## Mus musculus DENN domain-containing protein 4C (Dennd4c)

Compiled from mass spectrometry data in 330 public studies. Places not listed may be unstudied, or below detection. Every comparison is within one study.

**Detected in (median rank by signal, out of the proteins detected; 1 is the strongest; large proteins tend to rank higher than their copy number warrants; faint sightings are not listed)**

  peritoneal mast cells [rank 800 of 4700 (1 study)]
  colon epithelium (Mus musculus with Citrobacter rodentium) [rank 1200 of 6300 (1 study)]
  MH22a cells [rank 1200 of 6300 (1 study)]
  LLC cells [rank 1200 of 5500 (1 study)]
  bone marrow-derived macrophages [rank 1200 of 5600 (10 studies, middle half 500 to 1600)]
  ML-1 cells [rank 1400 of 7000 (1 study)]
  reticulocytes [rank 820 of 2500 (1 study)]
  fetal liver HSPCs [rank 1000 of 3800 (1 study)]
  colon epithelial cells [rank 1300 of 5800 (4 studies, 730 to 2400)]
  glomeruli [rank 1900 of 9700 (1 study)]
  N9 microglia [rank 1600 of 6300 (1 study)]
  preosteoclasts [rank 1500 of 5600 (1 study)]
  intestinal crypts [rank 1200 of 3800 (2 studies, 820 to 1600)]
  cortical astrocytes [rank 1700 of 6500 (1 study)]
  macrophages [rank 1500 of 5500 (2 studies, 1400 to 1600)]
  pancreatic islets [rank 1800 of 7200 (4 studies, 1500 to 2000)]
  pancreatic cancer cells [rank 1800 of 7100 (1 study)]
  Th2 cells [rank 1800 of 7200 (2 studies, 1600 to 2000)]
  heart left ventricle [rank 1600 of 5000 (3 studies, 1000 to 2500)]
  lung fibroblasts [rank 1900 of 7100 (1 study)]
  fibroblasts [rank 2000 of 7900 (1 study)]
  colon (Mus musculus with Citrobacter rodentium) [rank 1600 of 4700 (1 study)]
  podocytes [rank 2100 of 7400 (1 study)]
  B16-F10 cells [rank 2100 of 7400 (1 study)]
  lung tumor [rank 1800 of 5500 (1 study)]
  hepatoma cells [rank 2300 of 8600 (1 study)]
  gonadal white adipocytes [rank 2200 of 7600 (1 study)]
  E0771 cells [rank 2000 of 6000 (1 study)]
  spinal cord stem cell cultures [rank 1800 of 4900 (1 study)]
  liver sinusoidal endothelial cells [rank 2100 of 6500 (1 study)]
  IMG microglial cells [rank 2400 of 7700 (2 studies, 2300 to 2400)]
  2-cell embryo [rank 1300 of 2200 (1 study)]
  forebrain [rank 2400 of 7600 (1 study)]
  Hoxb8-derived macrophages [rank 2000 of 5100 (2 studies, 1900 to 2100)]
  spermatocytes [rank 2400 of 7000 (1 study)]
  round spermatids [rank 2400 of 7000 (1 study)]
  proximal colon [rank 2200 of 5900 (1 study)]
  embryo head [rank 2500 of 7400 (1 study)]
  distal colon [rank 2200 of 6000 (1 study)]
  blood progenitor cells [rank 2600 of 8300 (1 study)]
  muscle stem cells [rank 2400 of 6900 (1 study)]
  RAW264.7 cells [rank 2100 of 5100 (4 studies, 1900 to 3000)]
  C2C12 cells [rank 2500 of 7200 (1 study)]
  spinal cord neural stem cells [rank 2100 of 5400 (1 study)]
  cancer-associated fibroblasts [rank 2200 of 5500 (1 study)]
  monocytic MDSCs [rank 1300 of 1900 (1 study)]
  NIH-3T3 cells [rank 2100 of 5300 (6 studies, 1700 to 3200)]
  peritoneal exudate cells [rank 2100 of 4700 (1 study)]
  immortalized bone marrow-derived macrophages [rank 2100 of 4800 (4 studies, 1800 to 3300)]
  skin fibroblasts [rank 2200 of 5400 (1 study)]
  olfactory bulb [rank 1800 of 3600 (1 study)]
  spermatogonia [rank 2600 of 7300 (1 study)]
  peritoneal macrophages [rank 2500 of 6800 (1 study)]
  NSC-34 cells [rank 2400 of 6300 (1 study)]
  intestinal epithelial cells [rank 2600 of 7300 (1 study)]
  mast cells [rank 2500 of 6600 (1 study)]
  diaphragm [rank 2500 of 6100 (1 study)]
  T-cell blasts [rank 2000 of 4100 (1 study)]
  ileum [rank 2500 of 6100 (1 study)]
  1-cell embryo [rank 1600 of 2500 (1 study)]
  ovary [rank 2700 of 6900 (2 studies, 2600 to 2800)]
  gastric epithelial cells [rank 2100 of 4400 (1 study)]
  embryonic fibroblasts [rank 2600 of 6500 (15 studies, middle half 1700 to 3400)]
  visceral adipose tissue [rank 3000 of 8700 (1 study)]
  brain endothelial cells [rank 2600 of 6400 (2 studies, 2000 to 3200)]
  left atrium [rank 2400 of 5300 (2 studies, 2200 to 2600)]
  liver endothelial cells [rank 2100 of 4100 (1 study)]
  B cells [rank 2800 of 7000 (2 studies, 1300 to 4200)]
  right atrium [rank 2500 of 5500 (2 studies, 2400 to 2500)]
  lung [rank 2700 of 6300 (15 studies, middle half 1900 to 3200)]
  brown adipose tissue [rank 2300 of 4700 (7 studies, 810 to 3500)]
  bone marrow inflammatory monocytes [rank 2800 of 6700 (1 study)]
  subcutaneous adipose tissue [rank 3100 of 8700 (1 study)]
  intestine [rank 3000 of 7600 (3 studies, 2400 to 4000)]
  thymus [rank 3000 of 7800 (3 studies, 2100 to 4000)]
  Th17 cells [rank 2700 of 6000 (1 study)]
  astrocytes [rank 2900 of 6800 (2 studies, 1800 to 4000)]
  CD8+ T cells [rank 2900 of 6800 (10 studies, middle half 2100 to 3800)]
  liver [rank 2700 of 5700 (50 studies, middle half 2000 to 3400)]
  paw skin [rank 3000 of 6900 (2 studies, 2700 to 3300)]
  circle of Willis [rank 2300 of 4000 (1 study)]
  natural killer cells [rank 2400 of 4600 (2 studies, 1900 to 3000)]
  muscle-tendon junction [rank 2100 of 3400 (1 study)]
  Paneth cells [rank 2400 of 4600 (1 study)]
  jejunum [rank 3200 of 7600 (2 studies, 3100 to 3300)]
  Paneth cells (Mus musculus with Salmonella enterica) [rank 2500 of 4600 (1 study)]
  muscle [rank 2200 of 3500 (1 study)]
  adipose tissue [rank 3000 of 6500 (1 study)]
  kidney glomerulus [rank 3400 of 8800 (1 study)]
  cytotoxic T cells [rank 3000 of 6600 (5 studies, 2100 to 3300)]
  Hepa 1-6 cells [rank 3300 of 7800 (1 study)]
  small intestine [rank 2900 of 6000 (2 studies, 2300 to 3500)]
  CGR8 cells [rank 2900 of 6000 (1 study)]
  testis [rank 3000 of 6600 (6 studies, 880 to 4400)]
  heart [rank 2600 of 4800 (16 studies, middle half 2000 to 3200)]
  right ventricle [rank 2700 of 4900 (3 studies, 2500 to 3100)]
  left ventricle [rank 2600 of 4900 (4 studies, 2400 to 3100)]
  MIN6 cells [rank 2800 of 5600 (2 studies, 1200 to 4500)]
  Ba/F3 cells [rank 2800 of 5300 (2 studies, 2500 to 3100)]
  activated splenocytes [rank 2800 of 5000 (1 study)]
  thoracic aorta [rank 3400 of 7900 (1 study)]
  BV-2 cells [rank 3300 of 7100 (2 studies, 3100 to 3400)]
  tenocytes [rank 3100 of 6200 (1 study)]
  pericytes [rank 2800 of 5000 (1 study)]
  T cells [rank 3200 of 6800 (2 studies, 2400 to 4000)]
  iKras PDAC cells [rank 2800 of 5100 (1 study)]
  spleen T cells [rank 2300 of 3300 (1 study)]
  sciatic nerve [rank 3300 of 7000 (3 studies, 2100 to 3700)]
  naive CD8+ T cells [rank 2700 of 4700 (2 studies, 2300 to 3100)]
  naive CD4+ T cells [rank 2600 of 4200 (2 studies, 2300 to 2800)]
  spinal cord macrophages [rank 3600 of 8400 (1 study)]
  brain [rank 3500 of 7600 (5 studies, 3100 to 4500)]
  lung adenocarcinoma cells [rank 3000 of 5500 (1 study)]
  somites [rank 3500 of 7500 (1 study)]
  embryonic stem cells [rank 3200 of 6100 (9 studies, middle half 3000 to 3400)]
  LM3 cells [rank 3100 of 5800 (1 study)]
  glomerulus [rank 3200 of 6200 (4 studies, 2300 to 4200)]
  hepatocytes [rank 3400 of 7100 (2 studies, 2700 to 4100)]
  alveolar type 2 cells [rank 2500 of 3700 (1 study)]
  striatum [rank 3700 of 8300 (2 studies)]
  gonadal adipose tissue [rank 3300 of 6400 (1 study)]
  B16 cells [rank 3100 of 5600 (1 study)]
  kidney [rank 3300 of 6300 (14 studies, middle half 3000 to 4200)]
  mesangial cells [rank 2400 of 3500 (1 study)]
  stomach [rank 3600 of 7700 (3 studies, 3300 to 4300)]
  epididymal white adipose tissue [rank 3100 of 5500 (4 studies, 680 to 3400)]
  cecum [rank 2700 of 4200 (1 study)]
  skeletal muscle [rank 2800 of 4600 (5 studies, 1300 to 4400)]
  γδT17 cells [rank 3300 of 6100 (1 study)]
  spleen [rank 3600 of 7000 (10 studies, middle half 3000 to 4600)]
  large intestine [rank 3700 of 7300 (1 study)]
  activated CD4+ T cells [rank 2900 of 4600 (2 studies, 2900 to 3000)]
  lymph node T cells [rank 3600 of 7000 (1 study)]
  J774A.1 cells [rank 3300 of 5900 (1 study)]
  BMA3.1A7 cells [rank 3200 of 5500 (1 study)]
  CD4+ T cells [rank 3700 of 7100 (5 studies, 3100 to 5100)]
  neural stem cells [rank 3500 of 6500 (2 studies, 2300 to 4700)]
  pluripotent stem cells [rank 3600 of 7000 (1 study)]
  primary hepatocytes [rank 3100 of 4900 (2 studies, 2700 to 3500)]
  colon [rank 3800 of 7500 (5 studies, 1800 to 4500)]
  bEnd.3 cells [rank 3300 of 5600 (1 study)]
  posterior presomitic mesoderm [rank 3800 of 7400 (1 study)]
  CLU177 cells [rank 2800 of 4100 (1 study)]
  microglia [rank 3400 of 6000 (5 studies, 1800 to 4600)]
  anterior presomitic mesoderm [rank 3900 of 7500 (1 study)]
  blood myeloid cells [rank 3500 of 6000 (1 study)]
  nucleus pulposus [rank 2900 of 4300 (1 study)]
  cultured microglia [rank 3800 of 7000 (1 study)]
  immortalized macrophages [rank 3200 of 4900 (1 study)]
  soleus muscle [rank 3300 of 5100 (2 studies, 3200 to 3300)]
  kidney tubules [rank 3600 of 6100 (2 studies)]
  pancreas [rank 3800 of 7000 (3 studies, 930 to 5000)]
  hippocampus [rank 4000 of 7700 (3 studies, 1900 to 4900)]
  subcutaneous white adipose tissue [rank 3600 of 6100 (3 studies, 3200 to 3700)]
  primary myoblasts [rank 3600 of 6000 (1 study)]
  neocortex [rank 3500 of 5100 (1 study)]
  bone marrow [rank 4400 of 7600 (2 studies, 3200 to 5500)]
  cardiac outflow tract [rank 4000 of 6200 (1 study)]
  cerebral cortex [rank 4400 of 7700 (2 studies, 4300 to 4600)]
  gastruloids [rank 3800 of 5500 (1 study)]
  thalamus [rank 4900 of 8800 (1 study)]
  dorsal root ganglion [rank 5000 of 8800 (2 studies, 3400 to 6600)]
  retina [rank 4600 of 7300 (1 study)]
  MutuDC cells [rank 4300 of 6400 (1 study)]
  spinal cord [rank 4700 of 6900 (1 study)]

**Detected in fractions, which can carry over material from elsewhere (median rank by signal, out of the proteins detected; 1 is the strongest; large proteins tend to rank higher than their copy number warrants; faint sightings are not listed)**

  tail tendon, soluble fraction [rank 300 of 2600 (1 study)]
  heart left ventricle, soluble fraction [rank 830 of 5500 (1 study)]
  gastrocnemius muscle, soluble fraction [rank 860 of 4300 (1 study)]
  MH-S cells, extracellular vesicles [rank 1000 of 4300 (1 study)]
  bone marrow, cytoplasm [rank 1900 of 7300 (1 study)]

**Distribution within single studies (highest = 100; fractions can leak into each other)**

  liver 100, kidney 84, brain 43
  BV-2 cells 100, cultured microglia 65, microglia 10

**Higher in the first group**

  TLR9 ligand added vs none, in wild-type B cells stimulated with anti-IgM and anti-CD40 — splenic CD23+ B cells from mice, purified and stimulated in vitro — 1.3-fold (n=4)
  TLR9 ligand added vs none, in Rock1 knockout B cells stimulated with anti-IgM and anti-CD40 — splenic CD23+ B cells from mice, purified and stimulated in vitro — 1.4-fold (n=4)
  anti-IgM + IL-4 (40 h) vs naive — B cells purified from lymph nodes of adult C57BL/6 mice — 1.7-fold (n=3)
  Compound 27 Elovl1 inhibitor (7 days) vs vehicle — membrane fraction of bone marrow cells from INR leukemic mice co-cultured with bone marrow endothelial cells — 1.9-fold (n=3)
  day 3 vs day 0 of reprogramming, CYLD-deficient — mouse embryonic fibroblasts and early iPSC colonies during reprogramming with Yamanaka factors — 1.5-fold (n=3)
  8 weeks high-fat diet vs 8 weeks regular chow — epididymal visceral white adipose tissue of mice — 5.5-fold (n=5)
  4 weeks high-fat diet then 4 weeks chow vs 8 weeks regular chow — epididymal visceral white adipose tissue of mice — 7.6-fold (n=5)
  medium from Atg7 knockout adipocytes vs medium from wild type adipocytes, both on high-fat diet — medium conditioned for 24 h by gonadal white adipose tissue adipocytes from high-fat-diet-fed mice — 1.6-fold (n=4)
  GLP-1RA vs vehicle — hypothalamus of male diet-induced obese C57BL/6J mice — 2.1-fold (n=5)
  hepatocyte-specific Atg7 knockout vs control — cytoplasmic fraction of livers from 3-month-old C57BL/6 mice — 1.7-fold
  day 21 vs day 7 of osteogenic differentiation — matrix vesicles isolated from extracellular matrix of MC3T3-E1 mouse osteoblast cultures — 1.3-fold (n=3)
  tirapazamine-resistant subline (kept in 5 µM tirapazamine) vs parental line — mouse MH22a hepatoma cells — 1.5-fold (n=3)
  24 h 2D culture of primary hepatocytes vs whole liver — primary hepatocytes isolated from liver of adult male C57BL/6NTac mice and 2D-cultured vs liver of adult male C57BL/6NTac mice — 1.8-fold (n=8)
  Ube2h conditional knockout (Vav1-Cre) vs wild type — sorted blood reticulocytes of mice — 1.8-fold (n=3)

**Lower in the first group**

  rapamycin vs no rapamycin, both with anti-IgM + anti-CD40 + IL-4 — primary B cells from mouse lymph nodes, activated in culture — 2-fold (n=3)
  CD3/CD28 stimulation for 48 h vs not stimulated, Foxk1 knockout — CD8+ T cells from wild-type mice — 1.7-fold (n=4)
  epiblast-like stem cells (72 h) vs 2iL ground state — mouse E14Tg2a embryonic stem cells — quantified only in 2iL ground state (n=3)
  96 h vs 0 h — mouse embryonic stem cell-derived gastruloids — 1.8-fold (n=3)
  120 h vs 0 h — mouse embryonic stem cell-derived gastruloids — 1.8-fold (n=3)
  LPS (24 h) vs untreated — immortalized mouse macrophages (wild type) — 1.9-fold (n=3)
  LPS (6 h) vs untreated, in MARCKS knockout cells — immortalized mouse macrophages with CRISPR MARCKS knockout — 2-fold (n=3)
  LPS (24 h) vs untreated, in MARCKS knockout cells — immortalized mouse macrophages with CRISPR MARCKS knockout — 2.2-fold (n=3)
  p62 T352A knock-in vs p62 wild type, both with hepatocyte Atg7 knockout — cytoplasmic fraction of livers from 3-month-old C57BL/6 mice — 1.9-fold
  4F mini-oocytes (day 21) vs in vivo fully grown oocytes — oocyte-like cells (mini-oocytes) induced in culture from mouse embryonic stem cells vs fully grown oocytes collected from ovaries of mice — 1.5-fold (n=3)
  zygotene vs leptotene spermatocytes — sorted male germ cells from mouse testis — 1.6-fold (n=3)

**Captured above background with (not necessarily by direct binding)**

  Advillin-Cre TurboID vs Cre-negative control, both given biotin water — streptavidin pull-downs from plantar paw skin of adult mice fed biotin water — 22-fold (n=9)

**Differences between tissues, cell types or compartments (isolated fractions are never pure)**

  distal vs proximal colon epithelium — Mus musculus — 1.6-fold lower (n=4)
  dorsal spinal cord vs dorsal root ganglia — Mus musculus — 1.7-fold lower (n=6)
  kidney vs brain — Mus musculus — 1.9-fold higher (n=2)
  kidney vs brain — Mus musculus — 1.6-fold higher (n=2)
  left atrium vs left ventricle — heart tissue of mice — 1.5-fold higher (n=3)
  liver vs brain — Mus musculus — 2.3-fold higher (n=2)
  liver vs brain — Mus musculus — 1.7-fold higher (n=2)
  exosomes vs parental cell lysate — Mus musculus T-cell blasts — 3.1-fold lower (n=3)
  thymus vs spleen — Mus musculus — quantified only in thymus (n=3)

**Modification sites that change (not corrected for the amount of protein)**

  S1043 phosphorylation (A6H8H2): JAK2 V617F vs wild-type JAK2, both untreated — mouse Ba/F3 pro-B cells expressing JAK2 — 1.6-fold lower (n=4)
  S1043 phosphorylation (A6H8H2): day 3 vs day 1 after plating, Erk1 R84H — mouse NIH3T3 cell clones stably expressing human Erk1 — 11-fold lower (n=3)
  S1043 phosphorylation (A6H8H2): BVD-523 vs no inhibitor, Erk1 R84S, day 3 — mouse NIH3T3 cell clones stably expressing human Erk1 — 5.2-fold lower (n=3)
  S1096 phosphorylation (A6H8H2): TNF vs untreated, both unstimulated — mouse 3T3-L1 adipocytes differentiated in culture — 1.7-fold lower (n=4)
  S1096 phosphorylation (A6H8H2): MEK inhibitor vs DMSO — mouse Ba/F3 pro-B cells expressing JAK2 V617F — quantified only in MEK inhibitor (n=4)
  S1096 phosphorylation (A6H8H2): day 3 vs day 1 after plating, Erk1 R84H — mouse NIH3T3 cell clones stably expressing human Erk1 — 3.4-fold lower (n=3)
  S1096 phosphorylation (A6H8H2): BVD-523 vs no inhibitor, Erk1 R84S, day 3 — mouse NIH3T3 cell clones stably expressing human Erk1 — 3.4-fold lower (n=3)
  S1221 phosphorylation (A6H8H2): BCNU and auranofin (2 h) vs untreated, both stimulated with insulin — 3T3-L1 adipocytes differentiated in culture from fibroblasts — 3.9-fold higher (n=4)
  S1221 phosphorylation (A6H8H2): insulin (100 nM, 10 min) vs no insulin, in control cells — mouse 3T3-L1 adipocytes differentiated in culture — 15-fold higher (n=6)
  S1221 phosphorylation (A6H8H2): insulin (100 nM, 10 min) vs no insulin, in dexamethasone-treated cells — mouse 3T3-L1 adipocytes differentiated in culture — 18-fold higher (n=4)
  S1221 phosphorylation (A6H8H2): insulin (100 nM, 10 min) vs no insulin, in TNF-treated cells — mouse 3T3-L1 adipocytes differentiated in culture — 12-fold higher (n=4)
  S1221 phosphorylation (A6H8H2): insulin (100 nM, 10 min) vs no insulin, in antimycin A-treated cells — mouse 3T3-L1 adipocytes differentiated in culture — 10-fold higher (n=4); this study has 3 more such comparisons
  S1221 phosphorylation (A6H8H2): HBSS starvation (1 h) vs fed DMEM, in ULK1-re-expressing cells — ULK1/ULK2 double knockout mouse embryonic fibroblasts — 3.5-fold lower (n=5)
  S1221 phosphorylation (A6H8H2): etoposide (0.5 µM, 4 h) vs untreated — mouse embryonic stem cells grown in SILAC medium — 2-fold lower (n=2)
  S1221 phosphorylation (A6H8H2): 4OHT induction of cRAF-ErT2 (2 h) vs non-induced, both with DMSO — Erk1-knockout, Erk2-null mouse embryonic stem cells expressing analogue-sensitive Erk2 Q103A and inducible cRAF-ErT2 — 7.7-fold higher (n=3)
  S1221 phosphorylation (A6H8H2): 1-NM-PP1 vs DMSO pretreatment, both with 4OHT induction — Erk1-knockout, Erk2-null mouse embryonic stem cells expressing analogue-sensitive Erk2 Q103A and inducible cRAF-ErT2 — 3.8-fold lower (n=3)
  S1221 phosphorylation (A6H8H2): 450 mOsm/l medium vs 350 mOsm/l control, both at 37 °C — quiescent primary lung fibroblasts from mice, grown to confluence in culture — 1.5-fold lower (n=2)
  S1221 phosphorylation (A6H8H2): 32 °C vs 37 °C, both in 350 mOsm/l medium — quiescent primary lung fibroblasts from mice, grown to confluence in culture — 2.2-fold lower (n=2)
  S1221 phosphorylation (A6H8H2): Fgfr2 lacking exon 18 overexpression vs GFP — mouse NMuMG mammary epithelial cells stably expressing the indicated construct — 1.9-fold higher (n=4)
  S1221 phosphorylation (A6H8H2): Fgfr2 lacking exon 18 vs full-length Fgfr2 — mouse NMuMG mammary epithelial cells stably expressing the indicated construct — 2-fold higher (n=4)
  S1221 phosphorylation (A6H8H2): Fgfr2 lacking exon 18 fused to Bicc1 vs full-length Fgfr2 fused to Bicc1 — mouse NMuMG mammary epithelial cells stably expressing the indicated construct — 2-fold higher (n=3)
  S1234 phosphorylation (A6H8H2): 4OHT induction of cRAF-ErT2 (2 h) vs non-induced, both with DMSO — Erk1-knockout, Erk2-null mouse embryonic stem cells expressing analogue-sensitive Erk2 Q103A and inducible cRAF-ErT2 — 5.5-fold higher (n=3)
  S1234 phosphorylation (A6H8H2): 1-NM-PP1 vs DMSO pretreatment, both with 4OHT induction — Erk1-knockout, Erk2-null mouse embryonic stem cells expressing analogue-sensitive Erk2 Q103A and inducible cRAF-ErT2 — 4-fold lower (n=3)
  S1274 phosphorylation (A6H8H2): ruxolitinib and EPO vs EPO alone, wild-type JAK2 — mouse Ba/F3 pro-B cells expressing JAK2 — 2.7-fold lower (n=4)
  S1274 phosphorylation (A6H8H2): 72 h of epiblast-like cell induction vs untreated — mouse embryonic stem cells (E14TG2a) differentiated towards epiblast-like cells — 3.2-fold lower (n=4)
  S1274 phosphorylation (A6H8H2): 32 °C vs 37 °C, both in 350 mOsm/l medium — quiescent primary lung fibroblasts from mice, grown to confluence in culture — 2.4-fold lower (n=2)
  S1274 phosphorylation (A6H8H2): BVD-523 vs no inhibitor, Erk1 R84S, day 3 — mouse NIH3T3 cell clones stably expressing human Erk1 — 2.8-fold lower (n=3)
  S1274 phosphorylation (A6H8H2): norepinephrine (30 min) vs untreated — isolated pancreatic islets of mice — 1.3-fold lower (n=3)
  S1321 phosphorylation (A6H8H2): insulin (100 nM, 10 min) vs no insulin, in control cells — mouse 3T3-L1 adipocytes differentiated in culture — 2.2-fold higher (n=6)
  S1321 phosphorylation (A6H8H2): insulin (100 nM, 10 min) vs no insulin, in dexamethasone-treated cells — mouse 3T3-L1 adipocytes differentiated in culture — 4.7-fold higher (n=4)
  S1321 phosphorylation (A6H8H2): chronic insulin vs untreated, both insulin-stimulated — mouse 3T3-L1 adipocytes differentiated in culture — 5.7-fold lower (n=4)
  S1321 phosphorylation (A6H8H2): antimycin A vs untreated, both insulin-stimulated — mouse 3T3-L1 adipocytes differentiated in culture — 2-fold lower (n=4)
  S1321 phosphorylation (A6H8H2): ruxolitinib and EPO vs EPO alone, wild-type JAK2 — mouse Ba/F3 pro-B cells expressing JAK2 — 3.5-fold lower (n=4)
  S1321 phosphorylation (A6H8H2): Fgfr2 lacking exon 18 overexpression vs GFP — mouse NMuMG mammary epithelial cells stably expressing the indicated construct — 1.6-fold higher (n=4)
  S1321 phosphorylation (A6H8H2): Fgfr2 lacking exon 18 fused to Bicc1 vs full-length Fgfr2 fused to Bicc1 — mouse NMuMG mammary epithelial cells stably expressing the indicated construct — 1.7-fold higher (n=3)
  S1321 phosphorylation (A6H8H2): norepinephrine (30 min) vs untreated — isolated pancreatic islets of mice — 1.5-fold lower (n=3)
  S1556 phosphorylation (A6H8H2): dexamethasone vs untreated, both insulin-stimulated — mouse 3T3-L1 adipocytes differentiated in culture — 4-fold higher (n=4)
  S1556 phosphorylation (A6H8H2): dexamethasone vs untreated, both unstimulated — mouse 3T3-L1 adipocytes differentiated in culture — 2.2-fold higher (n=4)
  S1637 phosphorylation (A6H8H2): dexamethasone vs untreated, both insulin-stimulated — mouse 3T3-L1 adipocytes differentiated in culture — 2-fold higher (n=4)
  S1637 phosphorylation (A6H8H2): JAK2 V617F vs wild-type JAK2, both untreated — mouse Ba/F3 pro-B cells expressing JAK2 — 2.3-fold lower (n=4)
  S1637 phosphorylation (A6H8H2): MEK inhibitor vs DMSO — mouse Ba/F3 pro-B cells expressing JAK2 V617F — 2.4-fold lower (n=4)
  S1648 phosphorylation (A6H8H2): insulin (100 nM, 10 min) vs no insulin, in MPQ-treated cells — mouse 3T3-L1 adipocytes differentiated in culture — 19-fold higher (n=4)
  S1656 phosphorylation (A6H8H2): Ybx1 shRNA knockdown vs non-targeting shRNA — mouse Ba/F3 pro-B cells expressing JAK2 V617F — 2.1-fold higher (n=4)
  S1659 phosphorylation (A6H8H2): Ybx1 shRNA knockdown vs non-targeting shRNA — mouse Ba/F3 pro-B cells expressing JAK2 V617F — 2.1-fold higher (n=4)
  S1662 phosphorylation (A6H8H2): antimycin A vs untreated, both unstimulated — mouse 3T3-L1 adipocytes differentiated in culture — 11-fold higher (n=4)
  S720 phosphorylation (A6H8H2): JAK2 V617F vs wild-type JAK2, both untreated — mouse Ba/F3 pro-B cells expressing JAK2 — quantified only in V617F untreated (n=4)
  S720 phosphorylation (A6H8H2): Ybx1 shRNA knockdown vs non-targeting shRNA — mouse Ba/F3 pro-B cells expressing JAK2 V617F — 2.4-fold higher (n=4)
  S720 phosphorylation (A6H8H2): 4OHT induction of cRAF-ErT2 (2 h) vs non-induced, both with DMSO — Erk1-knockout, Erk2-null mouse embryonic stem cells expressing analogue-sensitive Erk2 Q103A and inducible cRAF-ErT2 — 1.6-fold lower (n=3)
  S971 phosphorylation (A6H8H2): EPO vs untreated, wild-type JAK2 — mouse Ba/F3 pro-B cells expressing JAK2 — 4.7-fold higher (n=4)
  S971 phosphorylation (A6H8H2): ruxolitinib and EPO vs EPO alone, wild-type JAK2 — mouse Ba/F3 pro-B cells expressing JAK2 — 4-fold lower (n=4)
  S971 phosphorylation (A6H8H2): 4OHT induction of cRAF-ErT2 (2 h) vs non-induced, both with DMSO — Erk1-knockout, Erk2-null mouse embryonic stem cells expressing analogue-sensitive Erk2 Q103A and inducible cRAF-ErT2 — 1.8-fold higher (n=3)
  S971 phosphorylation (A6H8H2): pilocarpine-induced status epilepticus vs mock treatment, both 24 h after, diazepam given to both — hippocampus of adult male C57BL/6N mice — 1.9-fold higher (n=4)
  S987 phosphorylation (A6H8H2): chronic insulin vs untreated, both insulin-stimulated — mouse 3T3-L1 adipocytes differentiated in culture — 3.1-fold lower (n=4)
  S987 phosphorylation (A6H8H2): antimycin A vs untreated, both insulin-stimulated — mouse 3T3-L1 adipocytes differentiated in culture — 9-fold higher (n=4)
  S987 phosphorylation (A6H8H2): dexamethasone vs untreated, both unstimulated — mouse 3T3-L1 adipocytes differentiated in culture — 5-fold higher (n=4)
  S987 phosphorylation (A6H8H2): antimycin A vs untreated, both unstimulated — mouse 3T3-L1 adipocytes differentiated in culture — 8.5-fold higher (n=4)
  S987 phosphorylation (A6H8H2): wild-type ULK1 vs kinase-dead ULK1 — mouse embryonic fibroblast lysate immobilized on beads, on-bead in vitro kinase assay — 4.5-fold lower (n=3)
  S987 phosphorylation (A6H8H2): enalapril and metoprolol vs saline, in sham-operated mice — left ventricle tissue of adult mice — 2.7-fold lower (n=6)
  T966 phosphorylation (A6H8H2): 4OHT induction of cRAF-ErT2 (2 h) vs non-induced, both with DMSO — Erk1-knockout, Erk2-null mouse embryonic stem cells expressing analogue-sensitive Erk2 Q103A and inducible cRAF-ErT2 — 2-fold higher (n=3)
  Y1235 phosphorylation (A6H8H2): 4OHT induction of cRAF-ErT2 (2 h) vs non-induced, both with DMSO — Erk1-knockout, Erk2-null mouse embryonic stem cells expressing analogue-sensitive Erk2 Q103A and inducible cRAF-ErT2 — 4.7-fold higher (n=3)
  Y1235 phosphorylation (A6H8H2): 1-NM-PP1 vs DMSO pretreatment, both with 4OHT induction — Erk1-knockout, Erk2-null mouse embryonic stem cells expressing analogue-sensitive Erk2 Q103A and inducible cRAF-ErT2 — 3.8-fold lower (n=3)
  Y1312 phosphotyrosine (A6H8H2): Fgfr2 lacking exon 18 vs full-length Fgfr2 — mouse NMuMG mammary epithelial cells stably expressing the indicated construct — 2.3-fold lower (n=3)